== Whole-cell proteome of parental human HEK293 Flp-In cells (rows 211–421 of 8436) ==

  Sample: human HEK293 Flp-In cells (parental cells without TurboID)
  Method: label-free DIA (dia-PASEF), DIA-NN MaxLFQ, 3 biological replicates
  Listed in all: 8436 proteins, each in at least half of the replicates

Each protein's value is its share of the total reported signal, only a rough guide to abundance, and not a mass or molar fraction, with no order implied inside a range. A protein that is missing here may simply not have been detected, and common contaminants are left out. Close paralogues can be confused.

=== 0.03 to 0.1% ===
gene	protein
ABCF1	ATP-binding cassette sub-family F member 1
ACAT1	Acetyl-CoA acetyltransferase, mitochondrial
ACLY	ATP-citrate synthase
ACOT7	Cytosolic acyl coenzyme A thioester hydrolase
ADSS2	Adenylosuccinate synthetase isozyme 2
AK2	Adenylate kinase 2, mitochondrial
ALYREF	THO complex subunit 4
ANP32A	Acidic leucine-rich nuclear phosphoprotein 32 family member A
APEX1	DNA repair nuclease/redox regulator APEX1
API5	Apoptosis inhibitor 5
ASNS	Asparagine synthetase [glutamine-hydrolyzing]
ATAD3A	ATPase family AAA domain-containing protein 3A
ATIC	Bifunctional purine biosynthesis protein ATIC
ATP1A1	Sodium/potassium-transporting ATPase subunit alpha-1
ATP5F1D	ATP synthase F(1) complex subunit delta, mitochondrial
ATP5MF	ATP synthase F(0) complex subunit f, mitochondrial
ATP5PD	ATP synthase peripheral stalk subunit d, mitochondrial
ATP5PO	ATP synthase peripheral stalk subunit OSCP, mitochondrial
BASP1	Brain acid soluble protein 1
BCAP31	B-cell receptor-associated protein 31
BOLA2	BolA-like protein 2
BSG	Basigin
BTF3	Transcription factor BTF3
BUB3	Mitotic checkpoint protein BUB3
C1QBP	Complement component 1 Q subcomponent-binding protein, mitochondrial
CAND1	Cullin-associated NEDD8-dissociated protein 1
CAPZA1	F-actin-capping protein subunit alpha-1
CAPZB	F-actin-capping protein subunit beta
CBR1	Carbonyl reductase [NADPH] 1
CBX3	Chromobox protein homolog 3
CDC37	Hsp90 co-chaperone Cdc37
CDK1	Cyclin-dependent kinase 1
CLIC4	Chloride intracellular channel protein 4
CMPK1	UMP-CMP kinase
COPS3	COP9 signalosome complex subunit 3
COPZ1	Coatomer subunit zeta-1
COX4I1	Cytochrome c oxidase subunit 4 isoform 1, mitochondrial
COX7A2	Cytochrome c oxidase subunit 7A2, mitochondrial
CSE1L	Exportin-2
CUTA	Protein CutA
CYB5R3	NADH-cytochrome b5 reductase 3
DARS1	Aspartate--tRNA ligase, cytoplasmic
DDX39B	Spliceosome RNA helicase DDX39B
DDX3X	ATP-dependent RNA helicase DDX3X
DDX5	Probable ATP-dependent RNA helicase DDX5
DDX6	Probable ATP-dependent RNA helicase DDX6
DEK	Protein DEK
DHX30	ATP-dependent RNA helicase DHX30
DUT	Deoxyuridine 5'-triphosphate nucleotidohydrolase, mitochondrial
EEF1E1	Eukaryotic translation elongation factor 1 epsilon-1
EIF2B1	Translation initiation factor eIF2B subunit alpha
EIF2S1	Eukaryotic translation initiation factor 2 subunit 1
EIF3A	Eukaryotic translation initiation factor 3 subunit A
EIF3B	Eukaryotic translation initiation factor 3 subunit B
EIF3E	Eukaryotic translation initiation factor 3 subunit E
EIF3G	Eukaryotic translation initiation factor 3 subunit G
EIF3I	Eukaryotic translation initiation factor 3 subunit I
EIF3K	Eukaryotic translation initiation factor 3 subunit K
EIF4A3	Eukaryotic initiation factor 4A-III
EIF4G1	Eukaryotic translation initiation factor 4 gamma 1
EIF4H	Eukaryotic translation initiation factor 4H
EIF5A	Eukaryotic translation initiation factor 5A-1
EIF6	Eukaryotic translation initiation factor 6
ELAVL1	ELAV-like protein 1
ERP29	Endoplasmic reticulum resident protein 29
ESD	S-formylglutathione hydrolase
ESYT1	Extended synaptotagmin-1
ETFA	Electron transfer flavoprotein subunit alpha, mitochondrial
EWSR1	RNA-binding protein EWS
FBL	rRNA 2'-O-methyltransferase fibrillarin
FDPS	Farnesyl pyrophosphate synthase
FHL1	Four and a half LIM domains protein 1
FLNA	Filamin-A
FUS	RNA-binding protein FUS
G3BP1	Ras GTPase-activating protein-binding protein 1
GLRX3	Glutaredoxin-3
GSTO1	Glutathione S-transferase omega-1
H2AC21	Histone H2A type 2-B
HINT1	Adenosine 5'-monophosphoramidase HINT1
HMGB3	High mobility group protein B3
HNRNPF	Heterogeneous nuclear ribonucleoprotein F
HNRNPH3	Heterogeneous nuclear ribonucleoprotein H3
HNRNPR	Heterogeneous nuclear ribonucleoprotein R
HPRT1	Hypoxanthine-guanine phosphoribosyltransferase
HSPA4	Heat shock 70 kDa protein 4
IARS1	Isoleucine--tRNA ligase, cytoplasmic
IGF2BP1	Insulin-like growth factor 2 mRNA-binding protein 1
IMPDH2	Inosine-5'-monophosphate dehydrogenase 2
IPO5	Importin-5
ISYNA1	Inositol-3-phosphate synthase 1
KHDRBS1	KH domain-containing, RNA-binding, signal transduction-associated protein 1
KPNA2	Importin subunit alpha-1
KRT8	Keratin, type II cytoskeletal 8
LRRC59	Leucine-rich repeat-containing protein 59
LSM5	U6 snRNA-associated Sm-like protein LSm5
LTA4H	Leukotriene A-4 hydrolase
MACROH2A1	Core histone macro-H2A.1
MAP4	Microtubule-associated protein 4
MAPRE1	Microtubule-associated protein RP/EB family member 1
MARCKS	Myristoylated alanine-rich C-kinase substrate
MARCKSL1	MARCKS-related protein
MRPL12	Large ribosomal subunit protein bL12m
MT-CO2	Cytochrome c oxidase subunit 2
MTHFD1	C-1-tetrahydrofolate synthase, cytoplasmic
MTPN	Myotrophin
MYH9	Myosin-9
MYL6	Myosin light polypeptide 6
NDUFA4	Cytochrome c oxidase subunit NDUFA4
NOLC1	Nucleolar and coiled-body phosphoprotein 1
NSUN2	RNA cytosine C(5)-methyltransferase NSUN2
NUDC	Nuclear migration protein nudC
NUP98	Nuclear pore complex protein Nup98-Nup96
OLA1	Obg-like ATPase 1
PABPC1	Polyadenylate-binding protein 1
PABPC4	Polyadenylate-binding protein 4
PAICS	Bifunctional phosphoribosylaminoimidazole carboxylase/phosphoribosylaminoimidazole succinocarboxamide synthetase
PCCA	Propionyl-CoA carboxylase alpha chain, mitochondrial
PCMT1	Protein-L-isoaspartate(D-aspartate) O-methyltransferase
PDCD6IP	Programmed cell death 6-interacting protein
PDIA4	Protein disulfide-isomerase A4
PEBP1	Phosphatidylethanolamine-binding protein 1
PLS3	Plastin-3
PNP	Purine nucleoside phosphorylase
PPA2	Inorganic pyrophosphatase 2, mitochondrial
PPIF	Peptidyl-prolyl cis-trans isomerase F, mitochondrial
PPP2R1A	Serine/threonine-protein phosphatase 2A 65 kDa regulatory subunit A alpha isoform
PRDX4	Peroxiredoxin-4
PRKCSH	Glucosidase 2 subunit beta
PRKDC	DNA-dependent protein kinase catalytic subunit
PSMA1	Proteasome subunit alpha type-1
PSMA3	Proteasome subunit alpha type-3
PSMA4	Proteasome subunit alpha type-4
PSMA5	Proteasome subunit alpha type-5
PSMA6	Proteasome subunit alpha type-6
PSMA7	Proteasome subunit alpha type-7
PSMB3	Proteasome subunit beta type-3
PSMB4	Proteasome subunit beta type-4
PSMB6	Proteasome subunit beta type-6
PSMC2	26S proteasome regulatory subunit 7
PSME3	Proteasome activator complex subunit 3
PTBP1	Polypyrimidine tract-binding protein 1
RBBP4	Histone-binding protein RBBP4
RBBP7	Histone-binding protein RBBP7
RBM15	RNA-binding protein 15
RBM3	RNA-binding protein 3
RBM8A	RNA-binding protein 8A
RBMX	RNA-binding motif protein, X chromosome
RPA1	Replication protein A 70 kDa DNA-binding subunit
RPA3	Replication protein A 14 kDa subunit
RPL10	Large ribosomal subunit protein uL16
RPL10A	Large ribosomal subunit protein uL1
RPL13A	Large ribosomal subunit protein uL13
RPL14	Large ribosomal subunit protein eL14
RPL18A	Large ribosomal subunit protein eL20
RPL21	Large ribosomal subunit protein eL21
RPL24	Large ribosomal subunit protein eL24
RPL28	Large ribosomal subunit protein eL28
RPL29	Large ribosomal subunit protein eL29
RPL32	Large ribosomal subunit protein eL32
RPL34	Large ribosomal subunit protein eL34
RPL5	Large ribosomal subunit protein uL18
RPL8	Large ribosomal subunit protein uL2
RPL9	Large ribosomal subunit protein uL6
RPN2	Dolichyl-diphosphooligosaccharide--protein glycosyltransferase subunit 2
RPS13	Small ribosomal subunit protein uS15
RPS21	Small ribosomal subunit protein eS21
RPS27	Small ribosomal subunit protein eS27
RPS29	Small ribosomal subunit protein uS14
RUVBL1	RuvB-like 1
RUVBL2	RuvB-like 2
SARNP	SAP domain-containing ribonucleoprotein
SERBP1	SERPINE1 mRNA-binding protein 1
SF1	Splicing factor 1
SF3B1	Splicing factor 3B subunit 1
SF3B3	Splicing factor 3B subunit 3
SFXN1	Sideroflexin-1
SHMT2	Serine hydroxymethyltransferase, mitochondrial
SKA3	Spindle and kinetochore-associated protein 3
SLC1A5	Neutral amino acid transporter B(0)
SND1	Staphylococcal nuclease domain-containing protein 1
SNRPC	U1 small nuclear ribonucleoprotein C
SNRPD2	Small nuclear ribonucleoprotein Sm D2
SRM	Spermidine synthase
SRP14	Signal recognition particle 14 kDa protein
SRP9	Signal recognition particle 9 kDa protein
SRSF7	Serine/arginine-rich splicing factor 7
SRSF9	Serine/arginine-rich splicing factor 9
SSB	Lupus La protein
STK39	STE20/SPS1-related proline-alanine-rich protein kinase
STOML2	Stomatin-like protein 2, mitochondrial
STX7	Syntaxin-7
SUMO2	Small ubiquitin-related modifier 2
SYNCRIP	Heterogeneous nuclear ribonucleoprotein Q
TALDO1	Transaldolase
TARDBP	TAR DNA-binding protein 43
TARS1	Threonine--tRNA ligase 1, cytoplasmic
TBCA	Tubulin-specific chaperone A
TMPO	Lamina-associated polypeptide 2, isoform alpha
TOMM22	Mitochondrial import receptor subunit TOM22 homolog
TPT1	Translationally-controlled tumor protein
U2AF2	Splicing factor U2AF 65 kDa subunit
UBE2I	SUMO-conjugating enzyme UBC9
UBE2M	NEDD8-conjugating enzyme Ubc12
UBE2V1	Ubiquitin-conjugating enzyme E2 variant 1
UBXN1	UBX domain-containing protein 1
USP14	Ubiquitin carboxyl-terminal hydrolase 14
VARS1	Valine--tRNA ligase
VCL	Vinculin
VDAC3	Non-selective voltage-gated ion channel VDAC3
YWHAG	14-3-3 protein gamma
ZFR	Zinc finger RNA-binding protein